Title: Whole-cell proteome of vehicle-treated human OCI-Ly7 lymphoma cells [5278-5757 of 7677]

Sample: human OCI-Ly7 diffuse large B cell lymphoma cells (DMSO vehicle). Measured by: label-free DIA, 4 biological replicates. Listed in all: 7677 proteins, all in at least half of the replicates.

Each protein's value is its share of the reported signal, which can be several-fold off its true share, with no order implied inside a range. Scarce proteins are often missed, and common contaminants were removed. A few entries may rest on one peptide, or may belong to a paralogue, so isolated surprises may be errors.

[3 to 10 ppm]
ABCA1 [O95477]; ACBD5 [Q5T8D3]; ACTMAP [Q5BKX5]; ACTR6 [Q9GZN1]; ADNP2 [Q6IQ32]; AGA [P20933]; AGPAT2 [O15120]; AGPAT3 [Q9NRZ7]; AIDA [Q96BJ3]; AKAP11 [Q9UKA4]; AKIRIN2 [Q53H80]; ALAD [P13716]; ALG10/ALG10B [Q5BKT4]; ANAPC16 [Q96DE5]; ANKRD27 [Q96NW4]; ANKRD52 [Q8NB46]; ANKRD54 [Q6NXT1]; AP1S3 [Q96PC3]; AP4E1 [Q9UPM8]; APOBEC3F [Q8IUX4]; ARHGAP11A [Q6P4F7]; ARHGAP12 [Q8IWW6]; ARID5B [Q14865]; ARL5A/ARL5B [Q9Y689]; ARL5B [Q96KC2]; ARMH3 [Q5T2E6]; ASB6 [Q9NWX5]; ATAD5 [Q96QE3]; ATG13 [O75143].
ATP11B [Q9Y2G3]; ATP8A1 [Q9Y2Q0]; ATPAF2 [Q8N5M1]; ATXN7L3B [Q96GX2]; B3GLCT [Q6Y288]; B3GNT2 [Q9NY97]; BAP1 [Q92560]; BCL7B [Q9BQE9]; BCL9 [O00512]; BICRA [Q9NZM4]; BIN1 [O00499]; BIRC2/BIRC3 [Q13490]; BIRC3 [Q13489]; BLOC1S2 [Q6QNY1]; BMI1/PCGF2 [P35226]; BPHL [Q86WA6]; BRD1 [O95696]; BRD3 [Q15059]; BTG1 [P62324]; BTN3A1/BTN3A2/BTN3A3 [O00481]; C15orf39 [Q6ZRI6]; C15orf40 [Q8WUR7]; C18orf21 [Q32NC0]; CAMKMT [Q7Z624]; CARD19 [Q96LW7]; CARD6 [Q9BX69]; CASK [O14936]; CASP4 [P49662]; CASP6 [P55212].
CCDC14 [Q49A88]; CCP110 [O43303]; CD28 [P10747]; CDC37L1 [Q7L3B6]; CDK8 [P49336]; CEACAM1 [P13688]; CENPA [P49450]; CENPO [Q9BU64]; CENPP [Q6IPU0]; CENPQ [Q7L2Z9]; CENPS [Q8N2Z9]; CEP128 [Q6ZU80]; CEP152 [O94986]; CEP350 [Q5VT06]; CEP63 [Q96MT8]; CFAP418 [Q96NL8]; CHI3L2 [Q15782]; CHIC2 [Q9UKJ5]; CHKA [P35790]; CIC [Q96RK0]; CIR1 [Q86X95]; CLCC1 [Q96S66]; CLK1 [P49759]; CLN3 [Q13286]; CNEP1R1 [Q8N9A8]; CNR2 [P34972]; COMTD1 [Q86VU5]; COQ4 [Q9Y3A0]; COQ6 [Q9Y2Z9].
COX14 [Q96I36]; COX7C [P15954]; CPEB4 [Q17RY0]; CSNK1E [P49674]; CTDNEP1 [O95476]; CYB5R4 [Q7L1T6]; CYRIA [Q9H0Q0]; DENND4C [Q5VZ89]; DENND6A [Q8IWF6]; DEPDC5 [O75140]; DHX34 [Q14147]; DHX40 [Q8IX18]; DIPK2A [Q8NDZ4]; DIS3L [Q8TF46]; DNAAF2 [Q9NVR5]; DNAJC16 [Q9Y2G8]; DOCK9 [Q9BZ29]; DPH6 [Q7L8W6]; DPH7 [Q9BTV6]; DPP8 [Q6V1X1]; DTNB [O60941]; DUS2 [Q9NX74]; DUSP22 [Q9NRW4]; E2F5 [Q15329]; EDEM2 [Q9BV94]; EFR3A [Q14156]; EIF4G3 [O43432]; ELMOD2 [Q8IZ81]; ERICH1 [Q86X53].
EXO1 [Q9UQ84]; F8A1 [P23610]; FAM118A [Q9NWS6]; FAM120B [Q96EK7]; FAM133B/FAM133A [Q5BKY9]; FAM20B [O75063]; FAM83D [Q9H4H8]; FBLN1 [P23142]; FBRS [Q9HAH7]; FBXO11 [Q86XK2]; FBXO30 [Q8TB52]; FBXO33 [Q7Z6M2]; FBXO45 [P0C2W1]; FBXO46 [Q6PJ61]; FHIP1B [Q8N612]; FIGNL1 [Q6PIW4]; FLVCR1 [Q9Y5Y0]; FOCAD [Q5VW36]; FOXJ3 [Q9UPW0]; FOXP4 [Q8IVH2]; FUCA1 [P04066]; FYN [P06241]; GAB1 [Q13480]; GABARAPL1 [Q9H0R8]; GALT [P07902]; GAN [Q9H2C0]; GCAT [O75600]; GCC1 [Q96CN9]; GCFC2 [P16383].
GMEB2 [Q9UKD1]; GNB4 [Q9HAV0]; GOLGA5 [Q8TBA6]; GRPEL2 [Q8TAA5]; GZF1 [Q9H116]; H6PD [O95479]; HAGH [Q16775]; HASPIN [Q8TF76]; HAUS8 [Q9BT25]; HBEGF [Q99075]; HECTD4 [Q9Y4D8]; HERC1 [Q15751]; HERPUD1 [Q15011]; HEXD [Q8WVB3]; HPDL [Q96IR7]; HPS6 [Q86YV9]; HSD17B8 [Q92506]; HSP90AA5P [Q58FG0]; HYCC1 [Q9BYI3]; ICE1 [Q9Y2F5]; ICMT [O60725]; IKZF2 [Q9UKS7]; IL10RB [Q08334]; ING2 [Q9H160]; INO80C [Q6PI98]; INPPL1 [O15357]; INTS15 [Q96N11]; IPO13 [O94829]; IQGAP3 [Q86VI3].
IRS1 [P35568]; ITPK1 [Q13572]; ITPR2 [Q14571]; JMJD1C [Q15652]; JUNB/JUND/JUN [P17275]; JUP [P14923]; KAT14 [Q9H8E8]; KAT2A [Q92830]; KAT6A [Q92794]; KBTBD4 [Q9NVX7]; KDM4A [O75164]; KDM5A [P29375]; KDM5C [P41229]; KHDRBS2 [Q5VWX1]; KIAA0040 [Q15053]; KIF3A/KIF17 [Q9Y496]; KIF5C [O60282]; KLC4 [Q9NSK0]; KLF13 [Q9Y2Y9]; KRTCAP2 [Q8N6L1]; LENG1 [Q96BZ8]; LIME1 [Q9H400]; LIMK1 [P53667]; LLGL1 [Q15334]; LPIN1 [Q14693]; LRCH4 [O75427]; LRRC14 [Q15048]; LRRC20 [Q8TCA0]; LRRC41 [Q15345].
LRRC8C [Q8TDW0]; LTBP1 [Q14766]; LZTFL1 [Q9NQ48]; MACO1 [Q8N5G2]; MAF1 [Q9H063]; MAN1A2 [O60476]; MANBA [O00462]; MANBAL [Q9NQG1]; MAP3K4 [Q9Y6R4]; MAP4K5 [Q9Y4K4]; MARK3/MARK1 [P27448]; MBIP [Q9NS73]; MCEE [Q96PE7]; MCM10 [Q7L590]; MED19 [A0JLT2]; MEF2C [Q06413]; METTL17 [Q9H7H0]; METTL26 [Q96S19]; METTL2A [Q96IZ6]; MEX3C/MEX3D/MEX3B/… [Q5U5Q3]; MIB1 [Q86YT6]; MKLN1 [Q9UL63]; MMAA [Q8IVH4]; MND1 [Q9BWT6]; MOCS2 [O96007]; MOSPD2 [Q8NHP6]; MOV10 [Q9HCE1]; MPLKIP [Q8TAP9]; MPP7 [Q5T2T1].
MRNIP [Q6NTE8]; MRPL32 [Q9BYC8]; MRTFB [Q9ULH7]; MSRA [Q9UJ68]; MT-ND2 [P03891]; MTMR14 [Q8NCE2]; NAA30 [Q147X3]; NAA38 [Q9BRA0]; NADK2 [Q4G0N4]; NAPSA [O96009]; NBEAL2 [Q6ZNJ1]; NCBP2AS2 [Q69YL0]; NCK2 [O43639]; NDUFV3 [P56181]; NECAP1 [Q8NC96]; NEDD4 [P46934]; NEDD4L/NEDD4 [Q96PU5]; NEU1 [Q99519]; NF2 [P35240]; NFATC3 [Q12968]; NHLRC3 [Q5JS37]; NKAPD1 [Q6ZUT1]; NRBF2 [Q96F24]; NSD2 [O96028]; NSMAF [Q92636]; NT5DC3 [Q86UY8]; NTAQ1 [Q96HA8]; OMA1 [Q96E52]; OSBPL2 [Q9H1P3].
OSTM1 [Q86WC4]; PACS1 [Q6VY07]; PAFAH2 [Q99487]; PAK1 [Q13153]; PAN3 [Q58A45]; PANK2/PANK1 [Q9BZ23]; PCCB [P05166]; PCIF1 [Q9H4Z3]; PCYOX1 [Q9UHG3]; PDCD2 [Q16342]; PDE4DIP [Q5VU43]; PDK1/PDK2 [Q15118]; PDSS1 [Q5T2R2]; PEX12 [O00623]; PGPEP1 [Q9NXJ5]; PHACTR4 [Q8IZ21]; PHF12 [Q96QT6]; PHF21A [Q96BD5]; PHKG2 [P15735]; PI15 [O43692]; PIBF1 [Q8WXW3]; PIK3CA [P42336]; PIK3CB [P42338]; PIKFYVE [Q9Y2I7]; PLEKHO2 [Q8TD55]; PLGRKT [Q9HBL7]; PLS1 [Q14651]; POFUT2 [Q9Y2G5]; POLG [P54098].
POLR1H [Q9P1U0]; POM121C [A8CG34]; POT1 [Q9NUX5]; PPCDC [Q96CD2]; PPFIA1 [Q13136]; PPP1R16B [Q96T49]; PPP2R2D [Q66LE6]; PPP3R1 [P63098]; PRAG1 [Q86YV5]; PRAMEF22/PRAMEF19/PRAMEF18 [A3QJZ6]; PRKAB1 [Q9Y478]; PRMT9 [Q6P2P2]; PRSS21 [Q9Y6M0]; PSMG4 [Q5JS54]; PTAR1 [Q7Z6K3]; PTGR2 [Q8N8N7]; PTOV1 [Q86YD1]; PTPN6 [P29350]; PTRH1 [Q86Y79]; PUS10 [Q3MIT2]; PUS3 [Q9BZE2]; R3HDM1 [Q15032]; R3HDM4 [Q96D70]; RABAC1 [Q9UI14]; RABEPK [Q7Z6M1]; RAD54L2 [Q9Y4B4]; RALGAPB [Q86X10]; RANGRF [Q9HD47]; RASSF5 [Q8WWW0].
RB1CC1 [Q8TDY2]; RC3H1/RC3H2 [Q5TC82]; RELCH [Q9P260]; RELT [Q969Z4]; RERE [Q9P2R6]; RFX7 [Q2KHR2]; RFXANK [O14593]; RGN [Q15493]; RHBDD1 [Q8TEB9]; RHBDF2 [Q6PJF5]; RINL [Q6ZS11]; RIPK3 [Q9Y572]; RMDN3 [Q96TC7]; RNF13 [O43567]; RNF141 [Q8WVD5]; RNF149 [Q8NC42]; RNF170 [Q96K19]; RP9 [Q8TA86]; RPS6KA4/RPS6KA5 [O75676]; RUSF1 [Q96GQ5]; RXRB [P28702]; SAMD9 [Q5K651]; SASS6 [Q6UVJ0]; SCFD2 [Q8WU76]; SCRN2 [Q96FV2]; SEMA4D [Q92854]; SENP6 [Q9GZR1]; SENP7 [Q9BQF6]; SEPHS2 [Q99611].
SERPINI1 [Q99574]; SETD1A [O15047]; SHARPIN [Q9H0F6]; SIK2 [Q9H0K1]; SIK3 [Q9Y2K2]; SLBP [Q14493]; SLC23A2 [Q9UGH3]; SLC25A35 [Q3KQZ1]; SLC2A6 [Q9UGQ3]; SLC35A3 [Q9Y2D2]; SLC35F2 [Q8IXU6]; SLC37A4 [O43826]; SLC39A10 [Q9ULF5]; SLC39A3 [Q9BRY0]; SLC39A9 [Q9NUM3]; SLC5A6 [Q9Y289]; SLX4 [Q8IY92]; SMARCA2 [P51531]; SMCR8 [Q8TEV9]; SMG6 [Q86US8]; SMIM26 [A0A096LP01]; SMYD3 [Q9H7B4]; SNAPC1 [Q16533]; SNAPIN [O95295]; SNRNP48 [Q6IEG0]; SNX11 [Q9Y5W9]; SNX8 [Q9Y5X2]; SPO11 [Q9Y5K1]; SPPL2B [Q8TCT7].
SPTBN2 [O15020]; STARD3NL [O95772]; STARD5 [Q9NSY2]; STK11IP [Q8N1F8]; SURF2 [Q15527]; SYS1 [Q8N2H4]; TAF1 [P21675]; TBC1D22A [Q8WUA7]; TBC1D2B [Q9UPU7]; TCIRG1 [Q13488]; TCP11L1 [Q9NUJ3]; TDRD3 [Q9H7E2]; TEX30 [Q5JUR7]; THAP11 [Q96EK4]; TIMM9 [Q9Y5J7]; TJAP1 [Q5JTD0]; TJP2 [Q9UDY2]; TMEM208 [Q9BTX3]; TMEM222 [Q9H0R3]; TMX4 [Q9H1E5]; TNFAIP8L2 [Q6P589]; TNKS1BP1 [Q9C0C2]; TNRC6A/TNRC6C [Q8NDV7]; TOMM5 [Q8N4H5]; TOR3A [Q9H497]; TPCN1 [Q9ULQ1]; TPM2 [P07951]; TRADD [Q15628]; TRAF6 [Q9Y4K3].
TRAIP [Q9BWF2]; TRAM2 [Q15035]; TRIM25 [Q14258]; TRIM4 [Q9C037]; TRIP10 [Q15642]; TRIT1 [Q9H3H1]; TRMT61B [Q9BVS5]; TROAP [Q12815]; TSC1 [Q92574]; TSC22D2 [O75157]; TSC22D4 [Q9Y3Q8]; TSPAN14 [Q8NG11]; TSR3 [Q9UJK0]; TTC13 [Q8NBP0]; TTC19 [Q6DKK2]; TTC33 [Q6PID6]; TTC7A [Q9ULT0]; TTPAL [Q9BTX7]; TUBD1 [Q9UJT1]; TXN2 [Q99757]; TYW5 [A2RUC4]; UBE2B [P63146]; UBE3C [Q15386]; UBR1 [Q8IWV7]; UGT8 [Q16880]; USF1 [P22415]; USP20 [Q9Y2K6]; UTP23 [Q9BRU9]; UTRN/DMD [P46939].
VMP1 [Q96GC9]; VPS13A [Q96RL7]; VPS13D [Q5THJ4]; VPS26C [O14972]; VPS50 [Q96JG6]; WDCP [Q9H6R7]; WDR13 [Q9H1Z4]; WDR24 [Q96S15]; WDR44 [Q5JSH3]; WDR59 [Q6PJI9]; WDR81 [Q562E7]; WDR83 [Q9BRX9]; WDR91 [A4D1P6]; WFS1 [O76024]; WIPI2 [Q9Y4P8]; XIAP [P98170]; XRCC3 [O43542]; YIPF5 [Q969M3]; YPEL5 [P62699]; ZBTB10 [Q96DT7]; ZBTB2 [Q8N680]; ZBTB40 [Q9NUA8]; ZC3H12D [A2A288]; ZCCHC10 [Q8TBK6]; ZCCHC17 [Q9NP64]; ZDHHC17 [Q8IUH5]; ZDHHC2 [Q9UIJ5]; ZDHHC7 [Q9NXF8]; ZFR [Q96KR1].
ZFYVE1 [Q9HBF4]; ZFYVE26 [Q68DK2]; ZMIZ2/ZMIZ1 [Q8NF64]; ZNF107 [Q9UII5]; ZNF121 [P58317]; ZNF184 [Q99676]; ZNF292 [O60281]; ZNF451 [Q9Y4E5]; ZNF460 [Q14592]; ZNF644 [Q9H582]; ZNF654 [Q8IZM8]; ZNF655 [Q8N720]; ZNF687 [Q8N1G0]; ZNF740 [Q8NDX6]; ZYG11B [Q9C0D3]; ZZZ3 [Q8IYH5].